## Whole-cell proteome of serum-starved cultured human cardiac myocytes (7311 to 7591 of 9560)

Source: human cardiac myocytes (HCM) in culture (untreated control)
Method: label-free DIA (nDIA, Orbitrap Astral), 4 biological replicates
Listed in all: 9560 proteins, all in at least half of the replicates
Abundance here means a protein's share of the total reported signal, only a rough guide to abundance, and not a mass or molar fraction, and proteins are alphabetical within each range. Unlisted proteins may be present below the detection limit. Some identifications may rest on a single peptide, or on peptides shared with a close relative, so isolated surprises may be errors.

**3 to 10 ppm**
ABCA2 ATP-binding cassette sub-family A member 2 [Q9BZC7]
ACSL5 Long-chain-fatty-acid--CoA ligase 5 [Q9ULC5]
ACTR5 Actin-related protein 5 [Q9H9F9]
ACTR6 Actin-related protein 6 [Q9GZN1]
ACVR1B Activin receptor type-1B [P36896]
ADAM19 Disintegrin and metalloproteinase domain-containing protein 19 [Q9H013]
ADAMTS4 A disintegrin and metalloproteinase with thrombospondin motifs 4 [O75173]
AJUBA LIM domain-containing protein ajuba [Q96IF1]
ALDH5A1 Succinate-semialdehyde dehydrogenase, mitochondrial [P51649]
ALKBH6 Probable RNA/DNA demethylase ALKBH6 [Q3KRA9]
ALKBH8 tRNA (carboxymethyluridine(34)-5-O)-methyltransferase ALKBH8 [Q96BT7]
AMBRA1 Activating molecule in BECN1-regulated autophagy protein 1 [Q9C0C7]
AMMECR1 Nuclear protein AMMECR1 [Q9Y4X0]
ANGPT1 Angiopoietin-1 [Q15389]
ANGPT2 Angiopoietin-2 [O15123]
ANKIB1 Ankyrin repeat and IBR domain-containing protein 1 [Q9P2G1]
ANKRD12 Ankyrin repeat domain-containing protein 12 [Q6UB98]
ANKS3 Ankyrin repeat and SAM domain-containing protein 3 [Q6ZW76]
AP1AR AP-1 complex-associated regulatory protein [Q63HQ0]
AP5B1 AP-5 complex subunit beta-1 [Q2VPB7]
APBA1 Amyloid-beta A4 precursor protein-binding family A member 1 [Q02410]
APOBEC3B DNA dC->dU-editing enzyme APOBEC-3B [Q9UH17]
ARHGAP23 Rho GTPase-activating protein 23 [Q9P227]
ARHGAP24 Rho GTPase-activating protein 24 [Q8N264]
ARID4B AT-rich interactive domain-containing protein 4B [Q4LE39]
ARL10 ADP-ribosylation factor-like protein 10 [Q8N8L6]
ATF6 Cyclic AMP-dependent transcription factor ATF-6 alpha [P18850]
BAZ2A Bromodomain adjacent to zinc finger domain protein 2A [Q9UIF9]
BCL3 B-cell lymphoma 3 protein [P20749]
BCL7A B-cell CLL/lymphoma 7 protein family member A [Q4VC05]
BORCS8 BLOC-1-related complex subunit 8 [Q96FH0]
BTBD2 BTB/POZ domain-containing protein 2 [Q9BX70]
C18orf21 UPF0711 protein C18orf21 [Q32NC0]
C1QTNF5 Complement C1q tumor necrosis factor-related protein 5 [Q9BXJ0]
C4A Complement C4-A [P0C0L4]
C6orf89 Bombesin receptor-activated protein C6orf89 [Q6UWU4]
CACNB3 Voltage-dependent L-type calcium channel subunit beta-3 [P54284]
CARD10 Caspase recruitment domain-containing protein 10 [Q9BWT7]
CARD6 Caspase recruitment domain-containing protein 6 [Q9BX69]
CARD8 Caspase recruitment domain-containing protein 8 [Q9Y2G2]
CASP9 Caspase-9 [P55211]
CCDC117 Coiled-coil domain-containing protein 117 [Q8IWD4]
CCDC186 Coiled-coil domain-containing protein 186 [Q7Z3E2]
CCNC Cyclin-C [P24863]
CD74 HLA class II histocompatibility antigen gamma chain [P04233]
CDCA2 Cell division cycle-associated protein 2 [Q69YH5]
CDK11A Cyclin-dependent kinase 11A [Q9UQ88]
CDNF Cerebral dopamine neurotrophic factor [Q49AH0]
CENPN Centromere protein N [Q96H22]
CENPW Centromere protein W [Q5EE01]
CEP135 Centrosomal protein of 135 kDa [Q66GS9]
CEP350 Centrosome-associated protein 350 [Q5VT06]
CHCHD7 Coiled-coil-helix-coiled-coil-helix domain-containing protein 7 [Q9BUK0]
CMTR2 Cap-specific mRNA (nucleoside-2'-O-)-methyltransferase 2 [Q8IYT2]
COLEC12 Collectin-12 [Q5KU26]
COMTD1 Catechol O-methyltransferase domain-containing protein 1 [Q86VU5]
CSGALNACT2 Chondroitin sulfate N-acetylgalactosaminyltransferase 2 [Q8N6G5]
CSTA Cystatin-A [P01040]
CTDSPL CTD small phosphatase-like protein [O15194]
CTSO Cathepsin O [P43234]
CUEDC1 CUE domain-containing protein 1 [Q9NWM3]
CYTH1 Cytohesin-1 [Q15438]
DALRD3 DALR anticodon-binding domain-containing protein 3 [Q5D0E6]
DCAF5 DDB1- and CUL4-associated factor 5 [Q96JK2]
DENND3 DENN domain-containing protein 3 [A2RUS2]
DENND6A Protein DENND6A [Q8IWF6]
DIP2C Disco-interacting protein 2 homolog C [Q9Y2E4]
DIPK1A Divergent protein kinase domain 1A [Q5T7M9]
DKK1 Dickkopf-related protein 1 [O94907]
DLG3 Disks large homolog 3 [Q92796]
DNAJB9 DnaJ homolog subfamily B member 9 [Q9UBS3]
DNAJC14 DnaJ homolog subfamily C member 14 [Q6Y2X3]
DOLPP1 Dolichyldiphosphatase 1 [Q86YN1]
DPH2 2-(3-amino-3-carboxypropyl)histidine synthase subunit 2 [Q9BQC3]
DTWD2 tRNA-uridine aminocarboxypropyltransferase 2 [Q8NBA8]
EBAG9 Receptor-binding cancer antigen expressed on SiSo cells [O00559]
EDNRB Endothelin receptor type B [P24530]
EFNB3 Ephrin-B3 [Q15768]
EGR3 Early growth response protein 3 [Q06889]
ENPP2 Autotaxin [Q13822]
ENTPD4 Ectonucleoside triphosphate diphosphohydrolase 4 [Q9Y227]
ENTPD5 Nucleoside diphosphate phosphatase ENTPD5 [O75356]
EPHA7 Ephrin type-A receptor 7 [Q15375]
EPPK1 Epiplakin [P58107]
EXD3 Exonuclease mut-7 homolog [Q8N9H8]
FAM117B Protein FAM117B [Q6P1L5]
FAM20C Extracellular serine/threonine protein kinase FAM20C [Q8IXL6]
FAM89B Leucine repeat adapter protein 25 [Q8N5H3]
FBXL15 F-box/LRR-repeat protein 15 [Q9H469]
FBXO28 F-box only protein 28 [Q9NVF7]
FBXW11 F-box/WD repeat-containing protein 11 [Q9UKB1]
FBXW9 F-box/WD repeat-containing protein 9 [Q5XUX1]
FGFR1OP2 FGFR1 oncogene partner 2 [Q9NVK5]
FGGY FGGY carbohydrate kinase domain-containing protein [Q96C11]
FJX1 Four-jointed box protein 1 [Q86VR8]
FOSL1 Fos-related antigen 1 [P15407]
FRY Protein furry homolog [Q5TBA9]
GABPB1 GA-binding protein subunit beta-1 [Q06547]
GBA2 Non-lysosomal glucosylceramidase [Q9HCG7]
GDE1 Glycerophosphodiester phosphodiesterase 1 [Q9NZC3]
GID4 Glucose-induced degradation protein 4 homolog [Q8IVV7]
GINS1 DNA replication complex GINS protein PSF1 [Q14691]
GLI2 Zinc finger protein GLI2 [P10070]
GPAM Glycerol-3-phosphate acyltransferase 1, mitochondrial [Q9HCL2]
GPC4 Glypican-4 [O75487]
GPX3 Glutathione peroxidase 3 [P22352]
GRK6 G protein-coupled receptor kinase 6 [P43250]
HEG1 Protein HEG homolog 1 [Q9ULI3]
HFE Hereditary hemochromatosis protein [Q30201]
HIVEP2 Transcription factor HIVEP2 [P31629]
HMCES Abasic site processing protein HMCES [Q96FZ2]
HMG20B SWI/SNF-related matrix-associated actin-dependent regulator of chromatin subfamily E member 1-related [Q9P0W2]
HOMER1 Homer protein homolog 1 [Q86YM7]
HSPBAP1 HSPB1-associated protein 1 [Q96EW2]
HUS1 Checkpoint protein HUS1 [O60921]
IBTK Inhibitor of Bruton tyrosine kinase [Q9P2D0]
IFT22 Intraflagellar transport protein 22 homolog [Q9H7X7]
IGF1R Insulin-like growth factor 1 receptor [P08069]
INPP5B Type II inositol 1,4,5-trisphosphate 5-phosphatase [P32019]
ISG20 Interferon-stimulated gene 20 kDa protein [Q96AZ6]
ITFG2 KICSTOR complex protein ITFG2 [Q969R8]
KANSL1 KAT8 regulatory NSL complex subunit 1 [Q7Z3B3]
KCNS2 Delayed-rectifier potassium channel regulatory subunit KCNS2 [Q9ULS6]
KCTD21 BTB/POZ domain-containing protein KCTD21 [Q4G0X4]
KIAA0513 Uncharacterized protein KIAA0513 [O60268]
KLF13 Krueppel-like factor 13 [Q9Y2Y9]
KLF3 Krueppel-like factor 3 [P57682]
LAMB3 Laminin subunit beta-3 [Q13751]
LBH Protein LBH [Q53QV2]
LIF Leukemia inhibitory factor [P15018]
LIN54 Protein lin-54 homolog [Q6MZP7]
LIN9 Protein lin-9 homolog [Q5TKA1]
LRP5 Low-density lipoprotein receptor-related protein 5 [O75197]
LRRC42 Leucine-rich repeat-containing protein 42 [Q9Y546]
LRRC58 Leucine-rich repeat-containing protein 58 [Q96CX6]
LZTS1 Leucine zipper putative tumor suppressor 1 [Q9Y250]
MAF1 Repressor of RNA polymerase III transcription MAF1 homolog [Q9H063]
MAGI3 Membrane-associated guanylate kinase, WW and PDZ domain-containing protein 3 [Q5TCQ9]
MALSU1 Mitochondrial assembly of ribosomal large subunit protein 1 [Q96EH3]
MAP2K5 Dual specificity mitogen-activated protein kinase kinase 5 [Q13163]
MAP3K6 Mitogen-activated protein kinase kinase kinase 6 [O95382]
MAPK12 Mitogen-activated protein kinase 12 [P53778]
MAST3 Microtubule-associated serine/threonine-protein kinase 3 [O60307]
MBNL2 Muscleblind-like protein 2 [Q5VZF2]
MED26 Mediator of RNA polymerase II transcription subunit 26 [O95402]
MEIS2 Homeobox protein Meis2 [O14770]
MEOX1 Homeobox protein MOX-1 [P50221]
METTL21A Protein N-lysine methyltransferase METTL21A [Q8WXB1]
MEX3B RNA-binding protein MEX3B [Q6ZN04]
MFAP2 Microfibrillar-associated protein 2 [P55001]
MFSD3 Major facilitator superfamily domain-containing protein 3 [Q96ES6]
MFSD6 Major facilitator superfamily domain-containing protein 6 [Q6ZSS7]
MINDY4 Probable ubiquitin carboxyl-terminal hydrolase MINDY-4 [Q4G0A6]
MIS12 Protein MIS12 homolog [Q9H081]
MLXIP MLX-interacting protein [Q9HAP2]
MRM1 rRNA methyltransferase 1, mitochondrial [Q6IN84]
MT-CO3 Cytochrome c oxidase subunit 3 [P00414]
MT2A Metallothionein-2 [P02795]
MUL1 Mitochondrial ubiquitin ligase activator of NFKB 1 [Q969V5]
MYORG Myogenesis-regulating glycosidase [Q6NSJ0]
NACAD NAC-alpha domain-containing protein 1 [O15069]
NACC2 Nucleus accumbens-associated protein 2 [Q96BF6]
NARF Nuclear prelamin A recognition factor [Q9UHQ1]
NECTIN1 Nectin-1 [Q15223]
NEK3 Serine/threonine-protein kinase Nek3 [P51956]
NEO1 Neogenin [Q92859]
NEU2 Sialidase-2 [Q9Y3R4]
NFX1 Transcriptional repressor NF-X1 [Q12986]
NOCT Nocturnin [Q9UK39]
NUS1 Dehydrodolichyl diphosphate synthase complex subunit NUS1 [Q96E22]
NXPH4 Neurexophilin-4 [O95158]
NXT1 NTF2-related export protein 1 [Q9UKK6]
OPHN1 Oligophrenin-1 [O60890]
P2RX4 P2X purinoceptor 4 [Q99571]
PAN2 PAN2-PAN3 deadenylation complex catalytic subunit PAN2 [Q504Q3]
PCNX3 Pecanex-like protein 3 [Q9H6A9]
PDE10A cAMP and cAMP-inhibited cGMP 3',5'-cyclic phosphodiesterase 10A [Q9Y233]
PDE3A cGMP-inhibited 3',5'-cyclic phosphodiesterase 3A [Q14432]
PET100 Protein PET100 homolog, mitochondrial [P0DJ07]
PGS1 CDP-diacylglycerol--glycerol-3-phosphate 3-phosphatidyltransferase, mitochondrial [Q32NB8]
PIAS3 E3 SUMO-protein ligase PIAS3 [Q9Y6X2]
PIGBOS1 Protein PIGBOS1 [A0A0B4J2F0]
PITPNM2 Membrane-associated phosphatidylinositol transfer protein 2 [Q9BZ72]
PJA1 E3 ubiquitin-protein ligase Praja-1 [Q8NG27]
PLEKHA3 Pleckstrin homology domain-containing family A member 3 [Q9HB20]
PLEKHB2 Pleckstrin homology domain-containing family B member 2 [Q96CS7]
PLEKHM1 Pleckstrin homology domain-containing family M member 1 [Q9Y4G2]
PLS1 Plastin-1 [Q14651]
POLA2 DNA polymerase alpha subunit B [Q14181]
POLR3GL DNA-directed RNA polymerase III subunit RPC7-like [Q9BT43]
PRICKLE2 Prickle-like protein 2 [Q7Z3G6]
PUS3 tRNA pseudouridine(38/39) synthase [Q9BZE2]
PXDC1 PX domain-containing protein 1 [Q5TGL8]
PYROXD1 Pyridine nucleotide-disulfide oxidoreductase domain-containing protein 1 [Q8WU10]
RAB28 Ras-related protein Rab-28 [P51157]
RAB39B Ras-related protein Rab-39B [Q96DA2]
RAD1 Cell cycle checkpoint protein RAD1 [O60671]
RAD17 Cell cycle checkpoint protein RAD17 [O75943]
RASA4B Ras GTPase-activating protein 4B [C9J798]
RCAN1 Calcipressin-1 [P53805]
RCE1 CAAX prenyl protease 2 [Q9Y256]
RELL1 RELT-like protein 1 [Q8IUW5]
REST RE1-silencing transcription factor [Q13127]
RFLNB Refilin-B [Q8N5W9]
RGL3 Ral guanine nucleotide dissociation stimulator-like 3 [Q3MIN7]
RHBDF2 Inactive rhomboid protein 2 [Q6PJF5]
RHOBTB3 Rho-related BTB domain-containing protein 3 [O94955]
RPS6KA5 Ribosomal protein S6 kinase alpha-5 [O75582]
RPUSD3 Mitochondrial mRNA pseudouridine synthase RPUSD3 [Q6P087]
RPUSD4 Pseudouridylate synthase RPUSD4, mitochondrial [Q96CM3]
RSBN1L Lysine-specific demethylase RSBN1L [Q6PCB5]
RTEL1 Regulator of telomere elongation helicase 1 [Q9NZ71]
RTKN Rhotekin [Q9BST9]
S1PR2 Sphingosine 1-phosphate receptor 2 [O95136]
SAMTOR S-adenosylmethionine sensor upstream of mTORC1 [Q1RMZ1]
SARDH Sarcosine dehydrogenase, mitochondrial [Q9UL12]
SCARA3 Scavenger receptor class A member 3 [Q6AZY7]
SDHAF4 Succinate dehydrogenase assembly factor 4, mitochondrial [Q5VUM1]
SEMA4D Semaphorin-4D [Q92854]
SENP7 Sentrin-specific protease 7 [Q9BQF6]
SERPINB2 Plasminogen activator inhibitor 2 [P05120]
SERPINI1 Neuroserpin [Q99574]
SETMAR Histone-lysine N-methyltransferase SETMAR [Q53H47]
SFRP4 Secreted frizzled-related protein 4 [Q6FHJ7]
SIK2 Serine/threonine-protein kinase SIK2 [Q9H0K1]
SLC16A2 Monocarboxylate transporter 8 [P36021]
SLC25A23 Mitochondrial adenyl nucleotide antiporter SLC25A23 [Q9BV35]
SLC35A3 UDP-N-acetylglucosamine transporter [Q9Y2D2]
SLC35B4 Nucleotide sugar transporter SLC35B4 [Q969S0]
SLC35D1 Nucleotide sugar transporter SLC35D1 [Q9NTN3]
SLC49A4 Solute carrier family 49 member 4 [Q96SL1]
SLC66A3 Solute carrier family 66 member 3 [Q8N755]
SLC6A8 Sodium- and chloride-dependent creatine transporter 1 [P48029]
SNX16 Sorting nexin-16 [P57768]
SP1 Transcription factor Sp1 [P08047]
SPICE1 Spindle and centriole-associated protein 1 [Q8N0Z3]
SSBP4 Single-stranded DNA-binding protein 4 [Q9BWG4]
ST7L Suppressor of tumorigenicity 7 protein-like [Q8TDW4]
STARD5 StAR-related lipid transfer protein 5 [Q9NSY2]
STYX Serine/threonine/tyrosine-interacting protein [Q8WUJ0]
SUPT7L STAGA complex 65 subunit gamma [O94864]
SUSD6 Sushi domain-containing protein 6 [Q92537]
SVEP1 Sushi, von Willebrand factor type A, EGF and pentraxin domain-containing protein 1 [Q4LDE5]
TAPBPL Tapasin-related protein [Q9BX59]
TBC1D7 TBC1 domain family member 7 [Q9P0N9]
TFPT TCF3 fusion partner [P0C1Z6]
TGFBR3 Transforming growth factor beta receptor type 3 [Q03167]
TIFA TRAF-interacting protein with FHA domain-containing protein A [Q96CG3]
TLCD3A TLC domain-containing protein 3A [Q8TBR7]
TLL2 Tolloid-like protein 2 [Q9Y6L7]
TM2D1 TM2 domain-containing protein 1 [Q9BX74]
TMEM243 Transmembrane protein 243 [Q9BU79]
TMEM45A Transmembrane protein 45A [Q9NWC5]
TMEM94 Transmembrane protein 94 [Q12767]
TNFAIP3 Tumor necrosis factor alpha-induced protein 3 [P21580]
TNFRSF10D Tumor necrosis factor receptor superfamily member 10D [Q9UBN6]
TOR2A Torsin-2A [Q5JU69]
TPPP3 Tubulin polymerization-promoting protein family member 3 [Q9BW30]
TRIM37 E3 ubiquitin-protein ligase TRIM37 [O94972]
TRIM44 Tripartite motif-containing protein 44 [Q96DX7]
TRIT1 tRNA dimethylallyltransferase [Q9H3H1]
TRMT61B tRNA (adenine(58)-N(1))-methyltransferase, mitochondrial [Q9BVS5]
TSC22D2 TSC22 domain family protein 2 [O75157]
TVP23B Golgi apparatus membrane protein TVP23 homolog B [Q9NYZ1]
UBN1 Ubinuclein-1 [Q9NPG3]
USP33 Ubiquitin carboxyl-terminal hydrolase 33 [Q8TEY7]
WDR24 GATOR2 complex protein WDR24 [Q96S15]
WDR62 WD repeat-containing protein 62 [O43379]
WDR89 WD repeat-containing protein 89 [Q96FK6]
WWP2 NEDD4-like E3 ubiquitin-protein ligase WWP2 [O00308]
ZC3H12C Probable ribonuclease ZC3H12C [Q9C0D7]
ZDHHC16 Palmitoyltransferase ZDHHC16 [Q969W1]
ZDHHC18 Palmitoyltransferase ZDHHC18 [Q9NUE0]
ZFC3H1 Zinc finger C3H1 domain-containing protein [O60293]
ZFY Zinc finger Y-chromosomal protein [P08048]
ZFYVE27 Protrudin [Q5T4F4]
ZMYM1 Zinc finger MYM-type protein 1 [Q5SVZ6]
ZNF217 Zinc finger protein 217 [O75362]
ZNF330 Zinc finger protein 330 [Q9Y3S2]
ZNF629 Zinc finger protein 629 [Q9UEG4]
ZNF740 Zinc finger protein 740 [Q8NDX6]